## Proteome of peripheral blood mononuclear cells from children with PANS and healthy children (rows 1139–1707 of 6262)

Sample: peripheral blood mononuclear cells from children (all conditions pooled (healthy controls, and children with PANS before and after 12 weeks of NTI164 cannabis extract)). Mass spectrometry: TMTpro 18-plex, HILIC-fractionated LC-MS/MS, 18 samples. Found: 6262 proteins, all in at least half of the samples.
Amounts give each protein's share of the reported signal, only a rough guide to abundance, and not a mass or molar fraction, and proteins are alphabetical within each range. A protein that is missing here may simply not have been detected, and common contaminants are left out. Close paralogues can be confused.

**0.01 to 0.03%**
- ABCC1
- ABHD10
- ABR
- ACAD9
- ACADSB
- ACBD3
- ACOT9
- ACOX1
- ACSL3
- ADA
- ADA2
- ADAM10
- ADD1
- ADK
- ADSL
- AGO2
- AGPS
- AHCTF1
- AHCYL1
- AHSA1
- AHSG
- AIF1
- AIP
- AKT2
- ALDH16A1
- ALDH5A1
- ALDH6A1
- ALOX5
- ALYREF
- ANPEP
- AP2A2
- AP3M1
- APOBEC3G
- APOOL
- APPL1
- AQR
- ARAF
- ARF1/ARF3
- ARFGAP2
- ARGLU1
- ARHGAP15
- ARHGAP9
- ARID1A
- ARID4B
- ARL8A
- ARPC5L
- ASH2L
- ASL
- ASPH
- ATG3
- ATP11B
- ATP13A1
- ATP1B3
- ATP2B4
- ATP2C1
- ATP5PB
- ATP6V0A1
- ATP6V1E1
- ATRX
- B2M
- BAG6
- BANK1
- BIRC6
- BPNT1
- BRD4
- C19orf53
- CAMK2D
- CAMK4
- CAPG
- CAPZA1
- CAPZA2
- CASP1
- CBFB
- CBL
- CBX1
- CCDC22
- CCDC6
- CCDC93
- CCS
- CD109
- CD14
- CD48
- CDC40
- CDC42
- CDK11B
- CDK5RAP3
- CDKN2AIP
- CELF2
- CEP170
- CHERP
- CHMP1B
- CHMP2A
- CHMP4A
- CLASP1
- CLASP2
- CLIC4
- CLPB
- CMAS
- CNP
- CNST
- COPG2
- COPS5
- COX5B
- CPNE1
- CPNE3
- CPPED1
- CPSF1
- CPT2
- CPVL
- CRLF3
- CRYBG1
- CRYZ
- CSNK2A1/CSNK2A3
- CSTB
- CTBP1
- CTSA
- CTSS
- CTSZ
- CUL1
- CUL2
- CYB5R1
- CYBB
- CYTH1
- CZIB
- DARS2
- DBT
- DCK
- DCPS
- DCXR
- DDX24
- DDX6
- DDX60
- DENND3
- DERA
- DHRS7
- DHX29
- DIDO1
- DIS3
- DLAT
- DNAJA2
- DNAJC9
- DNM1
- DNMT1
- DOK2
- DOK3
- DPP4
- DPP7
- DRG1
- DTYMK
- DUSP3
- DYNC1I2
- EBNA1BP2
- ECHDC1
- EDC4
- EDF1
- EFL1
- EGF
- EHBP1L1
- EIF2B1
- EIF3D
- EIF3E
- EIF3H
- EIF3I
- EIF4G3
- ELOB
- EMC1
- EMD
- EML2
- ENDOD1
- ENO2
- EPB42
- ERLIN2
- ERO1A
- ESD
- ETFA
- EXOC2
- EXOC3
- EXOC4
- EXOC8
- EXOSC10
- FABP5
- FAM50A
- FBP1
- FCN1
- FEN1
- FES
- FGD3
- FGFR1OP2
- FGR
- FKBP3
- FKBP8
- FN3K
- FRYL
- FUBP3
- FXR1
- FYN
- GALK1
- GALNT2
- GBE1
- GBF1
- GC
- GCLC
- GEMIN5
- GFPT1
- GFUS
- GGH
- GIT1
- GK/GK3
- GLG1
- GLIPR2
- GLO1
- GLRX3
- GLYR1
- GMPPA
- GNAS
- GNAZ
- GNPDA1
- GOLGA2
- GOT1
- GPS1
- GPX1
- GRAP2
- GRB2
- GRPEL1
- GSDMD
- GSTM2
- GUCY1A1
- GYS1
- GZMH
- H1-0
- H2AX
- H2AZ2/H2AZ1
- HBB
- HBG2
- HBS1L
- HCK
- HDGFL2
- HEBP2
- HECTD3
- HERC4
- HIBCH
- HINT1
- HK3
- HLA-DRB1
- HLA-E
- HLA-G
- HM13
- HMGA1
- HMOX2
- HNRNPA0
- HNRNPD
- HNRNPDL
- HNRNPH1
- HNRNPH3
- HPCAL1/HPCA
- HSD17B10
- HSDL2
- HTATIP2
- ICAM2
- IDE
- IDH3A
- IDH3B
- IFI35
- IGF2BP2
- IGHA1/IGHA2
- IGLC3/IGLC2
- IGLL5/IGLC1
- IKBKB
- IMPA1
- INPP5B
- INPPL1
- IPO9
- IRAG2
- ISG15
- ITGB5
- ITIH2
- IVD
- KARS1
- KNG1
- KPNA1
- KPNA3
- LGALS3
- LMAN2
- LNPEP
- LRCH4
- LRRC40
- LUC7L3
- LYPLA1
- LZIC
- MAD1L1
- MAP1S
- MAP2K1
- MAP2K3
- MAP3K5
- MAPK1
- MAPK14
- MAT2A
- MAT2B
- MCM3
- MCM5
- MCM6
- MCU
- MICU1
- MOB1A/MOB1B
- MPI
- MPO
- MPST
- MRE11
- MRTO4
- MSH2
- MTAP
- MX1
- MYBBP1A
- MYDGF
- NACA
- NAE1
- NAMPT
- NAP1L4
- NAPG
- NASP
- NAT10
- NBAS
- NCBP1
- NDUFA10
- NDUFA4
- NDUFA9
- NDUFS2
- NDUFS3
- NEK7
- NHLRC2
- NIBAN1
- NID2
- NIT2
- NMI
- NOP2
- NRDC
- NT5C3A
- NUDT5
- NUP107
- NUP160
- NUP54
- OAS2
- OAS3
- OGA
- OGFR
- OGT
- OPTN
- OSTF1
- OTUB1
- PABPN1/BCL2L2
- PADI4
- PAPOLA
- PAPSS1
- PAXX
- PBRM1
- PCBP1
- PCCA
- PCK2
- PCMT1
- PCNA
- PCNP
- PCYOX1
- PCYOX1L
- PDCD6
- PDE3A
- PDK3
- PDPR
- PFKM
- PGLS
- PHKB
- PI4KA
- PICALM
- PIK3CG
- PIK3R4
- PITPNA
- PITRM1
- PLA2G4A
- PLBD1
- PLEKHO2
- PLS3
- PLXNB2
- PMM2
- PMPCA
- PNPLA6
- PNPT1
- POR
- PPM1F
- PPM1G
- PPP1R21
- PPP1R8
- PPP5C
- PPP6R1
- PPWD1
- PRDX3
- PRDX4
- PRKAA1
- PRKAR1A
- PRKAR2A
- PRKCA
- PRKCQ
- PRP4K
- PRPF19
- PRPF3
- PRPF31
- PSAP
- PSMC3
- PSMD12
- PSMD13
- PTK2
- PTPN23
- PTPRE
- RAB27A
- RAB32
- RABGGTA
- RABL6
- RAE1
- RAP1GAP2
- RAP1GDS1
- RAP2B
- RASA2
- RBM10
- RBM15
- RBM4/RBM4B
- RBM6
- RCN2
- RDH11
- RENBP
- RGS18
- RHEB
- RHOA
- RHOG
- RIPOR2
- RNF40
- RNMT
- RP2
- RPL12
- RPL13A
- RPL23
- RPL31
- RPL34
- RPL35
- RPL9
- RPLP2
- RPRD1B
- RPS13
- RPS15A
- RPS2
- RPS6KA1
- RPS7
- RPS8
- RSL1D1
- S100A12
- SBDS
- SBF1
- SCAMP3
- SCP2
- SCPEP1
- SCRN1
- SCYL1
- SEC22B
- SEC23A
- SEC62
- SELENOH
- SERPINB10
- SERPINB6
- SERPINB8
- SERPINE2
- SERPINH1
- SF3A3
- SFXN1
- SFXN3
- SH3BGRL2
- SH3GLB1
- SH3GLB2
- SIN3A
- SIPA1
- SKIC2
- SKIC8
- SKP1
- SLC25A12
- SLC25A3
- SLC25A5
- SLC3A2
- SMAP2
- SMARCC1
- SMARCE1
- SMTN
- SNAP23
- SNAP29
- SNRPA1
- SNX27
- SNX3
- SNX9
- SORL1
- SPARC
- SPART
- SPECC1
- SRP54
- SRPRA
- SRSF4
- STAG2
- STAM2
- STAT6
- STOML2
- STON2
- STX11
- STXBP3
- SUPT6H
- SVIL
- SYMPK
- TACC1
- TAGLN2
- TAOK1
- TAP1
- TBC1D15
- TBC1D5
- TBK1
- TBXAS1
- TERF2IP
- TFG
- TGFB1I1
- THOP1
- TIMM44
- TLN2
- TMEM43
- TMX3
- TOR4A
- TPP1
- TRAPPC8
- TRAPPC9
- TRIM25
- TRIR
- TRRAP
- TSG101
- TTC27
- TXLNA
- UACA
- UBAP2L
- UBE2I
- UBE2K
- UBE2O
- UBE2V1
- UBE3A
- UBLCP1
- UFC1
- UMPS
- UPF2
- USP4
- VAPB
- VBP1
- VCAN
- VCPIP1
- VPS11
- VPS26A
- VPS33A
- VPS33B
- VPS4A
- VRK1
- WAPL
- WASHC4
- WASHC5
- WDR11
- XRN1
- YWHAG
- ZMPSTE24
- ZNF185
- ZNF207
- ZNF512
- ZNF638